Staphylococcus aureus kidney abscess versus surrounding cortex in mice, 10 days post infection

Mice were infected systemically with Staphylococcus aureus, and by 10 days the kidney abscesses have matured into bacterial communities enclosed by layers of immune cells. The abscess community and renal cortex away from lesions in the same infected kidneys were sampled by microLESA, a spatially targeted liquid surface extraction, and compared by label-free LC-MS/MS. Differences mainly reflect which cells make up each region.

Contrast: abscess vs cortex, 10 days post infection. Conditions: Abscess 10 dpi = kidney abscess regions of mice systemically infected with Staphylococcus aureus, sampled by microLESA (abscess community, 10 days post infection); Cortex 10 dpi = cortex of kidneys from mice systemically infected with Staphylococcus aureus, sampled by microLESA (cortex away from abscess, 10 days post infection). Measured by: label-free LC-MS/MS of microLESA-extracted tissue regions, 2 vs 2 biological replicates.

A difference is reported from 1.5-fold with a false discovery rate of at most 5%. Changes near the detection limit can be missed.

Of 1052 proteins compared, 42 were higher and 133 lower in “Abscess 10 dpi” than in “Cortex 10 dpi”.

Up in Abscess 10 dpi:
S100a9 Protein S100-A9: 160×, q=0.02
Arhgdib Rho GDP-dissociation inhibitor 2: 52×, q=0.02
Anxa1 Annexin A1: 46×, q=0.03
Coro1a Coronin-1A: 28×, q=0.02
Pygl Glycogen phosphorylase, liver form: 25×, q=0.02
Lta4h Leukotriene A-4 hydrolase: 25×, q=0.02
Hcls1 Hematopoietic lineage cell-specific protein: 25×, q=0.02
Lcp1 Plastin-2: 25×, q=0.03
Lbr Delta(14)-sterol reductase LBR: 22×, q=0.03
Hmgb2 High mobility group protein B2: 20×, q=0.02
Chil3 Chitinase-like protein 3: 18×, q=0.03
Ckap4 Cytoskeleton-associated protein 4: 17×, q=0.04
Gbp2 Guanylate-binding protein 2: 15×, q=0.05
Iqgap1 Ras GTPase-activating-like protein IQGAP1: 15×, q=0.02
Pdia6 Protein disulfide-isomerase A6: 13×, q=0.03
Lsp1 Lymphocyte-specific protein 1: 13×, q=0.04
Marcks Myristoylated alanine-rich C-kinase substrate: 13×, q=0.02
Elavl1 ELAV-like protein 1: 13×, q=0.04
Actn1 Alpha-actinin-1: 13×, q=0.04
Arpc2 Actin-related protein 2/3 complex subunit 2: 12×, q=0.02
Fth1 Ferritin heavy chain: 11×, q=0.02
Snd1 Staphylococcal nuclease domain-containing protein 1: 11×, q=0.02
Anxa3 Annexin A3: 11×, q=0.03
Marcksl1 MARCKS-related protein: 10×, q=0.05
Fgg Fibrinogen gamma chain: 10×, q=0.04
Plec Plectin: 9.9×, q=0.04
Pfn1 Profilin-1: 8.9×, q=0.03
Ftl1 Ferritin light chain 1: 8.9×, q=0.04
Cap1 Adenylyl cyclase-associated protein 1: 8×, q=0.03
Vim Vimentin: 7.6×, q=0.04
Pgd 6-phosphogluconate dehydrogenase, decarboxylating: 7.6×, q=0.04
Capza1 F-actin-capping protein subunit alpha-1: 6.8×, q=0.04
Pkm Pyruvate kinase PKM: 6.7×, q=0.03
H2ac6/Hist1h2ap/Hist1h2an/… Histone H2A type 1-C: 6.2×, q=0.04
Ifi211 Interferon-activable protein 211: 6.1×, q=0.05
Tcp1 T-complex protein 1 subunit alpha: 6.1×, q=0.04
Fgb Fibrinogen beta chain: 6×, q=0.04
Kctd12 BTB/POZ domain-containing protein KCTD12: 5.7×, q=0.04
Smc1a Structural maintenance of chromosomes protein 1A: 5.5×, q=0.04
Ruvbl2 RuvB-like 2: 5.2×, q=0.05
Fn1 Fibronectin: 5.2×, q=0.04
Cotl1 Coactosin-like protein: 5×, q=0.04

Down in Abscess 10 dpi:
Aldob Fructose-bisphosphate aldolase B: 170×, q=0.02
Vil1 Villin-1: 69×, q=0.03
Atp1b1 Sodium/potassium-transporting ATPase subunit beta-1: 56×, q=0.02
Sord Sorbitol dehydrogenase: 44×, q=0.02
Pdzk1ip1 PDZK1-interacting protein 1: 20×, q=0.02
Pccb Propionyl-CoA carboxylase beta chain, mitochondrial: 19×, q=0.03
Etfdh Electron transfer flavoprotein-ubiquinone oxidoreductase, mitochondrial: 19×, q=0.04
Clybl Citramalyl-CoA lyase, mitochondrial: 18×, q=0.02
Ndufs1 NADH-ubiquinone oxidoreductase 75 kDa subunit, mitochondrial: 17×, q=0.02
Gk Glycerol kinase: 16×, q=0.02
Suclg2 Succinate--CoA ligase [GDP-forming] subunit beta, mitochondrial: 16×, q=0.02
Acadm Medium-chain specific acyl-CoA dehydrogenase, mitochondrial: 16×, q=0.02
Tkfc Triokinase/FMN cyclase: 16×, q=0.02
Cryz Quinone oxidoreductase: 15×, q=0.02
Aldh6a1 Methylmalonate-semialdehyde/malonate-semialdehyde dehydrogenase [acylating], mitochondrial: 14×, q=0.02
Fxyd2 Sodium/potassium-transporting ATPase subunit gamma: 13×, q=0.02
Dbt Lipoamide acyltransferase component of branched-chain alpha-keto acid dehydrogenase complex, mitochondrial: 13×, q=0.04
Selenbp1/Selenbp2 Methanethiol oxidase: 13×, q=0.03
Cryl1 Lambda-crystallin homolog: 13×, q=0.02
Ndufs3 NADH dehydrogenase [ubiquinone] iron-sulfur protein 3, mitochondrial: 13×, q=0.02
Oplah 5-oxoprolinase: 12×, q=0.02
Slc25a3 Solute carrier family 25 member 3: 12×, q=0.03
Cox5b Cytochrome c oxidase subunit 5B, mitochondrial: 11×, q=0.03
Fah Fumarylacetoacetase: 11×, q=0.03
Trap1 Heat shock protein 75 kDa, mitochondrial: 11×, q=0.02
Cat Catalase: 10×, q=0.02
Apoo MICOS complex subunit Mic26: 9.8×, q=0.03
Hadha Trifunctional enzyme subunit alpha, mitochondrial: 9.7×, q=0.03
Gatd3 Glutamine amidotransferase-like class 1 domain-containing protein 3, mitochondrial: 9.4×, q=0.03
Abhd14b Putative protein-lysine deacylase ABHD14B: 9.4×, q=0.03
Hibadh 3-hydroxyisobutyrate dehydrogenase, mitochondrial: 9.3×, q=0.04
Lrpprc Leucine-rich PPR motif-containing protein, mitochondrial: 9.2×, q=0.04
Phb2 Prohibitin-2: 8.8×, q=0.03
Rida 2-iminobutanoate/2-iminopropanoate deaminase: 8.7×, q=0.03
Atp1a1 Sodium/potassium-transporting ATPase subunit alpha-1: 8.6×, q=0.03
Hbb-b1 Hemoglobin subunit beta-1: 8.6×, q=0.02
Aldh4a1 Delta-1-pyrroline-5-carboxylate dehydrogenase, mitochondrial: 8.4×, q=0.03
Acads Short-chain specific acyl-CoA dehydrogenase, mitochondrial: 8.3×, q=0.03
Ckmt1 Creatine kinase U-type, mitochondrial: 8.2×, q=0.05
Ndufs4 NADH dehydrogenase [ubiquinone] iron-sulfur protein 4, mitochondrial: 8.2×, q=0.04
Aldh1l1 Cytosolic 10-formyltetrahydrofolate dehydrogenase: 8×, q=0.03
Dlat Dihydrolipoyllysine-residue acetyltransferase component of pyruvate dehydrogenase complex, mitochondrial: 7.8×, q=0.03
Pdzk1 Na(+)/H(+) exchange regulatory cofactor NHE-RF3: 7.7×, q=0.04
Decr1 2,4-dienoyl-CoA reductase [(3E)-enoyl-CoA-producing], mitochondrial: 7.6×, q=0.03
Fh Fumarate hydratase, mitochondrial: 7.6×, q=0.04
Cdh16 Cadherin-16: 7.5×, q=0.04
Sdha Succinate dehydrogenase [ubiquinone] flavoprotein subunit, mitochondrial: 7.3×, q=0.05
Gpx3 Glutathione peroxidase 3: 7.3×, q=0.05
Uqcrfs1 Cytochrome b-c1 complex subunit Rieske, mitochondrial: 7.2×, q=0.04
Acot1 Acyl-coenzyme A thioesterase 1: 7.2×, q=0.04
Prdx3 Thioredoxin-dependent peroxide reductase, mitochondrial: 7.1×, q=0.04
Akr1a1 Aldo-keto reductase family 1 member A1: 7×, q=0.04
Atp5mg ATP synthase F(0) complex subunit g, mitochondrial: 6.8×, q=0.04
Ldhb L-lactate dehydrogenase B chain: 6.5×, q=0.04
Ndufb3 NADH dehydrogenase [ubiquinone] 1 beta subcomplex subunit 3: 6.4×, q=0.04
Acadvl Very long-chain specific acyl-CoA dehydrogenase, mitochondrial: 6.3×, q=0.04
Mapt Microtubule-associated protein tau: 6.3×, q=0.04
Cbr1 Carbonyl reductase [NADPH] 1: 6.2×, q=0.04
Aco1 Cytoplasmic aconitate hydratase: 6.1×, q=0.04
Pdha1 Pyruvate dehydrogenase E1 component subunit alpha, somatic form, mitochondrial: 6.1×, q=0.04
Chdh Choline dehydrogenase, mitochondrial: 6.1×, q=0.04
Etfb Electron transfer flavoprotein subunit beta: 6×, q=0.04
Col4a2 Collagen alpha-2(IV) chain: 6×, q=0.05
Ndrg1 Protein NDRG1: 5.8×, q=0.04
Atp5f1a ATP synthase F(1) complex subunit alpha, mitochondrial: 5.6×, q=0.04
Atp5mf ATP synthase F(0) complex subunit f, mitochondrial: 5.4×, q=0.05
Hibch 3-hydroxyisobutyryl-CoA hydrolase, mitochondrial: 5.3×, q=0.04
Acad9 Complex I assembly factor ACAD9, mitochondrial: 5.3×, q=0.03
Dld Dihydrolipoyl dehydrogenase, mitochondrial: 5.2×, q=0.04
Hba Hemoglobin subunit alpha: 5.2×, q=0.04
Nherf1 Na(+)/H(+) exchange regulatory cofactor NHE-RF1: 5×, q=0.05
Glud1 Glutamate dehydrogenase 1, mitochondrial: 4.7×, q=0.05

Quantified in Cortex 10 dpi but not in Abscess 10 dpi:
Keg1 Glycine N-acyltransferase-like protein Keg1: 2/2 replicates
Gpd1 Glycerol-3-phosphate dehydrogenase [NAD(+)], cytoplasmic: 2/2 replicates
Pecr Peroxisomal trans-2-enoyl-CoA reductase: 2/2 replicates
Glyat Glycine N-acyltransferase: 2/2 replicates
S100g Protein S100-G: 2/2 replicates
Calb1 Calbindin: 2/2 replicates
Slc27a2 Long-chain fatty acid transport protein 2: 2/2 replicates
Q91V76 Ester hydrolase C11orf54 homolog: 2/2 replicates
Tst Thiosulfate sulfurtransferase: 2/2 replicates
Abcg2 Broad substrate specificity ATP-binding cassette transporter ABCG2: 2/2 replicates
Atp6v1b1 V-type proton ATPase subunit B, kidney isoform: 2/2 replicates
Gstz1 Maleylacetoacetate isomerase: 2/2 replicates
Pbld1 Phenazine biosynthesis-like domain-containing protein 1: 2/2 replicates
Ndufa4 Cytochrome c oxidase subunit NDUFA4: 2/2 replicates
Bdh2 Dehydrogenase/reductase SDR family member 6: 2/2 replicates
Tinag Tubulointerstitial nephritis antigen-like: 2/2 replicates
Aass Alpha-aminoadipic semialdehyde synthase, mitochondrial: 2/2 replicates
Fahd2a Oxaloacetate tautomerase Fahd2a, mitochondrial: 2/2 replicates
Acnat1 Acyl-coenzyme A amino acid N-acyltransferase 1: 2/2 replicates
Acox1 Peroxisomal acyl-coenzyme A oxidase 1: 2/2 replicates
Ndufa9 NADH dehydrogenase [ubiquinone] 1 alpha subcomplex subunit 9, mitochondrial: 2/2 replicates
Nisch Nischarin: 2/2 replicates
Hsdl2 Hydroxysteroid dehydrogenase-like protein 2: 2/2 replicates
Klk1 Kallikrein-1: 2/2 replicates
Acss1 Acetyl-coenzyme A synthetase 2-like, mitochondrial: 2/2 replicates
Serpina1c/Serpina1a Alpha-1-antitrypsin 1-3: 2/2 replicates
Acad10 Acyl-CoA dehydrogenase family member 10: 2/2 replicates
Hsd3b4 NADPH-dependent 3-keto-steroid reductase Hsd3b4: 2/2 replicates
Amacr Alpha-methylacyl-CoA racemase: 2/2 replicates
Pls1 Plastin-1: 2/2 replicates
Pck1 Phosphoenolpyruvate carboxykinase, cytosolic [GTP]: 2/2 replicates
Gcdh Glutaryl-CoA dehydrogenase, mitochondrial: 2/2 replicates
Fmo1 Flavin-containing monooxygenase 1: 2/2 replicates
Vwa8 von Willebrand factor A domain-containing protein 8: 2/2 replicates
Cubn Cubilin: 2/2 replicates
Ndufa12 NADH dehydrogenase [ubiquinone] 1 alpha subcomplex subunit 12: 2/2 replicates
Psmb6 Proteasome subunit beta type-6: 2/2 replicates
Ces2c Acylcarnitine hydrolase: 2/2 replicates
Atp6v0a4 V-type proton ATPase 116 kDa subunit a 4: 2/2 replicates
Hao2 2-Hydroxyacid oxidase 2: 2/2 replicates
Sptb Spectrin beta chain: 2/2 replicates
Cth Cystathionine gamma-lyase: 2/2 replicates
Hsd17b8 (3R)-3-hydroxyacyl-CoA dehydrogenase: 2/2 replicates
Pitrm1 Presequence protease, mitochondrial: 2/2 replicates
Auh Methylglutaconyl-CoA hydratase, mitochondrial: 2/2 replicates
Cluh Clustered mitochondria protein homolog: 2/2 replicates
Ugt3a2 UDP-glucuronosyltransferase 3A2: 2/2 replicates
Hoga1 4-hydroxy-2-oxoglutarate aldolase, mitochondrial: 2/2 replicates
Crat Carnitine O-acetyltransferase: 2/2 replicates
Dmgdh Dimethylglycine dehydrogenase, mitochondrial: 2/2 replicates
Acad11 Acyl-CoA dehydrogenase family member 11: 2/2 replicates
Agt Angiotensinogen: 2/2 replicates
Glyctk Glycerate kinase: 2/2 replicates
Cbr4 3-oxoacyl-[acyl-carrier-protein] reductase: 2/2 replicates
Mme Neprilysin: 2/2 replicates
Klc4 Kinesin light chain 4: 2/2 replicates
Plekha7 Pleckstrin homology domain-containing family A member 7: 2/2 replicates
Rmdn3 Regulator of microtubule dynamics protein 3: 2/2 replicates
Ndufb5 NADH dehydrogenase [ubiquinone] 1 beta subcomplex subunit 5, mitochondrial: 2/2 replicates
Srpk1 SRSF protein kinase 1: 2/2 replicates
Kyat3 Kynurenine--oxoglutarate transaminase 3: 2/2 replicates

S100-A9, chitinase-like protein 3, leukotriene A-4 hydrolase and actin-regulating proteins of leukocytes such as coronin-1A and plastin-2 are higher in the abscess. On the other side, proximal tubule proteins such as aldolase B and the brush-border protein villin-1 fall sharply, and the distal tubule calcium-handling proteins calbindin and S100-G were not detected in the abscess, consistent with loss of nephron epithelium within the lesion. Many mitochondrial enzymes of fatty acid oxidation and respiration are also lower.